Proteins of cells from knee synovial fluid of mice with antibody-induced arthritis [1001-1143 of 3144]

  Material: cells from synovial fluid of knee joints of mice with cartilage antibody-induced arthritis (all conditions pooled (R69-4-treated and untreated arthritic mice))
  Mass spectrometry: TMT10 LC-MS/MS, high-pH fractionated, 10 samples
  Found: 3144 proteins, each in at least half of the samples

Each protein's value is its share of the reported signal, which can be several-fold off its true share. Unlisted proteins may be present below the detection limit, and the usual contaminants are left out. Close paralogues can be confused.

| Rank | Symbol | Description | Share (ppm) |
| --- | --- | --- | --- |
| 1001 | Anp32e | Acidic leucine-rich nuclear phosphoprotein 32 family member E | 220 |
| 1002 | Ap3d1 | AP-3 complex subunit delta-1 | 220 |
| 1003 | Api5 | Apoptosis inhibitor 5 | 220 |
| 1004 | Sh3gl1 | Endophilin-A2 | 220 |
| 1005 | Bcap31 | B-cell receptor-associated protein 31 | 220 |
| 1006 | St13 | Hsc70-interacting protein | 220 |
| 1007 | Csk | Tyrosine-protein kinase CSK | 220 |
| 1008 | Eif3h | Eukaryotic translation initiation factor 3 subunit H | 210 |
| 1009 | Git2 | ARF GTPase-activating protein GIT2 | 210 |
| 1010 | Wdfy4 | WD repeat- and FYVE domain-containing protein 4 | 210 |
| 1011 | Dhrs1 | Dehydrogenase/reductase SDR family member 1 | 210 |
| 1012 | Cyb5r3 | NADH-cytochrome b5 reductase 3 | 210 |
| 1013 | Slc25a24 | Mitochondrial adenyl nucleotide antiporter SLC25A24 | 210 |
| 1014 | Rab11fip1 | Rab11 family-interacting protein 1 | 210 |
| 1015 | Prkacb | cAMP-dependent protein kinase catalytic subunit beta | 210 |
| 1016 | Crip1 | Cysteine-rich protein 1 | 210 |
| 1017 | Aimp1 | Aminoacyl tRNA synthase complex-interacting multifunctional protein 1 | 210 |
| 1018 | Rpl32 | Large ribosomal subunit protein eL32 | 210 |
| 1019 | Uba2 | SUMO-activating enzyme subunit 2 | 210 |
| 1020 | Ctsc | Dipeptidyl peptidase 1 | 210 |
| 1021 | Vps26b | Vacuolar protein sorting-associated protein 26B | 210 |
| 1022 | Hmga1 | High mobility group protein HMG-I/HMG-Y | 210 |
| 1023 | Atp11b | Phospholipid-transporting ATPase IF | 210 |
| 1024 | Psmb6 | Proteasome subunit beta type-6 | 210 |
| 1025 | S100a10 | Protein S100-A10 | 210 |
| 1026 | Pcyox1 | Prenylcysteine oxidase 1 | 210 |
| 1027 | Emb | Embigin | 210 |
| 1028 | Vamp8 | Vesicle-associated membrane protein 8 | 210 |
| 1029 | Psmb7 | Proteasome subunit beta type-7 | 210 |
| 1030 | Lypla1 | Acyl-protein thioesterase 1 | 210 |
| 1031 | Gpx4 | Phospholipid hydroperoxide glutathione peroxidase GPX4 | 210 |
| 1032 | Lcp2 | Lymphocyte cytosolic protein 2 | 210 |
| 1033 | Adam10 | Disintegrin and metalloproteinase domain-containing protein 10 | 210 |
| 1034 | Stag2 | Cohesin subunit SA-2 | 210 |
| 1035 | Spcs2 | Signal peptidase complex subunit 2 | 210 |
| 1036 | Snap23 | Synaptosomal-associated protein 23 | 210 |
| 1037 | Ap3b1 | AP-3 complex subunit beta-1 | 210 |
| 1038 | Nck1 | SH2/SH3 adapter protein Nck1 | 210 |
| 1039 | Ly6c2 | Lymphocyte antigen 6C2 | 210 |
| 1040 | Ankfy1 | Rabankyrin-5 | 210 |
| 1041 | Snrpb/Snrpn | Small nuclear ribonucleoprotein-associated protein B | 210 |
| 1042 | Tmx4 | Thioredoxin-related transmembrane protein 4 | 210 |
| 1043 | Tmx1 | Thioredoxin-related transmembrane protein 1 | 210 |
| 1044 | Ralb | Ras-related protein Ral-B | 210 |
| 1045 | Rpl29 | Large ribosomal subunit protein eL29 | 210 |
| 1046 | Sucla2 | Succinyl-CoA ligase subunit beta | 210 |
| 1047 | Mthfd1l | Monofunctional C1-tetrahydrofolate synthase, mitochondrial | 210 |
| 1048 | Acot9/Acot10 | Acyl-coenzyme A thioesterase 9, mitochondrial | 210 |
| 1049 | Nap1l4 | Nucleosome assembly protein 1-like 4 | 210 |
| 1050 | Eif3d | Eukaryotic translation initiation factor 3 subunit D | 210 |
| 1051 | Tm9sf2 | Transmembrane 9 superfamily member 2 | 210 |
| 1052 | Stx11 | Syntaxin-11 | 200 |
| 1053 | Hspa4l | Heat shock 70 kDa protein 4L | 200 |
| 1054 | Arhgef2 | Rho guanine nucleotide exchange factor 2 | 200 |
| 1055 | Atox1 | Copper transport protein ATOX1 | 200 |
| 1056 | Fkbp4 | Peptidyl-prolyl cis-trans isomerase FKBP4 | 200 |
| 1057 | Smarcc2 | SWI/SNF complex subunit SMARCC2 | 200 |
| 1058 | Uso1 | General vesicular transport factor p115 | 200 |
| 1059 | Aip | AH receptor-interacting protein | 200 |
| 1060 | Ddx46 | Probable ATP-dependent RNA helicase DDX46 | 200 |
| 1061 | LOC207685 | Ig lambda-1 chain C region | 200 |
| 1062 | Dync1i2 | Cytoplasmic dynein 1 intermediate chain 2 | 200 |
| 1063 | Mtrex | Exosome RNA helicase MTR4 | 200 |
| 1064 | Ube2k | Ubiquitin-conjugating enzyme E2 K | 200 |
| 1065 | Hsd17b12 | Very-long-chain 3-oxoacyl-CoA reductase | 200 |
| 1066 | Sec61a1/Sec61a2 | Protein transport protein Sec61 subunit alpha isoform 1 | 200 |
| 1067 | Clint1 | Clathrin interactor 1 | 200 |
| 1068 | Erh | Enhancer of rudimentary homolog | 200 |
| 1069 | Nucb2 | Nucleobindin-2 | 200 |
| 1070 | Sarnp | SAP domain-containing ribonucleoprotein | 200 |
| 1071 | Actg1 | Gamma actin-like protein | 200 |
| 1072 | Lnpep | Leucyl-cystinyl aminopeptidase | 200 |
| 1073 | Ccar1 | Cell division cycle and apoptosis regulator protein 1 | 200 |
| 1074 | Hmox1 | Heme oxygenase 1 | 200 |
| 1075 | Dnaja2 | DnaJ homolog subfamily A member 2 | 200 |
| 1076 | Hook3 | Protein Hook homolog 3 | 200 |
| 1077 | Septin5 | Septin-5 | 200 |
| 1078 | Hdlbp | Vigilin | 200 |
| 1079 | Gars1 | Glycine--tRNA ligase | 200 |
| 1080 | Ube2i | SUMO-conjugating enzyme UBC9 | 200 |
| 1081 | Blvra | Biliverdin reductase A | 200 |
| 1082 | Rab21 | Ras-related protein Rab-21 | 200 |
| 1083 | Ube2v1 | Ubiquitin-conjugating enzyme E2 variant 1 | 200 |
| 1084 | Sacm1l | Phosphatidylinositol-3-phosphatase SAC1 | 200 |
| 1085 | Cst3 | Cystatin-C | 200 |
| 1086 | Etfb | Electron transfer flavoprotein subunit beta | 200 |
| 1087 | Gba1 | Lysosomal acid glucosylceramidase | 200 |
| 1088 | Nutf2 | Nuclear transport factor 2 | 200 |
| 1089 | Eps15 | Epidermal growth factor receptor substrate 15 | 200 |
| 1090 | Akap13 | A-kinase anchor protein 13 | 200 |
| 1091 | Ranbp2 | E3 SUMO-protein ligase RanBP2 | 190 |
| 1092 | Mat2a | S-adenosylmethionine synthase isoform type-2 | 190 |
| 1093 | Eif3e | Eukaryotic translation initiation factor 3 subunit E | 190 |
| 1094 | Asah1 | Acid ceramidase | 190 |
| 1095 | Ada | Adenosine deaminase | 190 |
| 1096 | Gca | Grancalcin | 190 |
| 1097 | Aldh3a2 | Aldehyde dehydrogenase family 3 member A2 | 190 |
| 1098 | Snx6 | Sorting nexin-6 | 190 |
| 1099 | Ide | Insulin-degrading enzyme | 190 |
| 1100 | Vps29 | Vacuolar protein sorting-associated protein 29 | 190 |
| 1101 | Banf1 | Barrier-to-autointegration factor | 190 |
| 1102 | Yars1 | Tyrosine--tRNA ligase, cytoplasmic | 190 |
| 1103 | Atp5f1c | ATP synthase F(1) complex subunit gamma, mitochondrial | 190 |
| 1104 | Gfpt1 | Glutamine--fructose-6-phosphate aminotransferase [isomerizing] 1 | 190 |
| 1105 | Nucks1 | Nuclear ubiquitous casein and cyclin-dependent kinase substrate 1 | 190 |
| 1106 | Rpl34 | Large ribosomal subunit protein eL34 | 190 |
| 1107 | Aars1 | Alanine--tRNA ligase, cytoplasmic | 190 |
| 1108 | Dnaja1 | DnaJ homolog subfamily A member 1 | 190 |
| 1109 | Uqcrb | Cytochrome b-c1 complex subunit 7 | 190 |
| 1110 | Map2k4 | Dual specificity mitogen-activated protein kinase kinase 4 | 190 |
| 1111 | Mpeg1 | Macrophage-expressed gene 1 protein | 190 |
| 1112 | Puf60 | Poly(U)-binding-splicing factor PUF60 | 190 |
| 1113 | Mcm3 | DNA replication licensing factor MCM3 | 190 |
| 1114 | Pcmt1 | Protein-L-isoaspartate(D-aspartate) O-methyltransferase | 190 |
| 1115 | Rps6ka3 | Ribosomal protein S6 kinase alpha-3 | 190 |
| 1116 | Phospho1 | Phosphoethanolamine/phosphocholine phosphatase | 190 |
| 1117 | Dcps | m7GpppX diphosphatase | 190 |
| 1118 | Khdrbs1 | KH domain-containing, RNA-binding, signal transduction-associated protein 1 | 190 |
| 1119 | Mob1a/Mob1b | MOB kinase activator 1A | 190 |
| 1120 | Kng2 | Kininogen 2 | 190 |
| 1121 | Sec22b | Vesicle-trafficking protein SEC22b | 190 |
| 1122 | Txnl1 | Thioredoxin-like protein 1 | 190 |
| 1123 | Srsf2 | Serine/arginine-rich splicing factor 2 | 190 |
| 1124 | Sash3 | SAM and SH3 domain-containing protein 3 | 190 |
| 1125 | Luc7l2 | Putative RNA-binding protein Luc7-like 2 | 190 |
| 1126 | Ddost | Dolichyl-diphosphooligosaccharide--protein glycosyltransferase 48 kDa subunit | 190 |
| 1127 | Mbnl1 | Muscleblind-like protein 1 | 190 |
| 1128 | Adsl | Adenylosuccinate lyase | 190 |
| 1129 | Gk | Glycerol kinase | 190 |
| 1130 | Rpl31 | Large ribosomal subunit protein eL31 | 190 |
| 1131 | Ggh | Gamma-glutamyl hydrolase | 180 |
| 1132 | Cd101 | Immunoglobulin superfamily member 2 | 180 |
| 1133 | Ctbs | Di-N-acetylchitobiase | 180 |
| 1134 | Btk | Tyrosine-protein kinase BTK | 180 |
| 1135 | Cdc37 | Hsp90 co-chaperone Cdc37 | 180 |
| 1136 | Slc16a3 | Monocarboxylate transporter 4 | 180 |
| 1137 | Ppp2r2a | Serine/threonine-protein phosphatase 2A 55 kDa regulatory subunit B alpha isoform | 180 |
| 1138 | Samd9l | Sterile alpha motif domain-containing protein 9-like | 180 |
| 1139 | Dpysl2 | Dihydropyrimidinase-related protein 2 | 180 |
| 1140 | Slc25a12 | Electrogenic aspartate/glutamate antiporter SLC25A12, mitochondrial | 180 |
| 1141 | Ptpn11 | Tyrosine-protein phosphatase non-receptor type 11 | 180 |
| 1142 | Gapvd1 | GTPase-activating protein and VPS9 domain-containing protein 1 | 180 |
| 1143 | Ear2 | Eosinophil cationic protein 2 | 180 |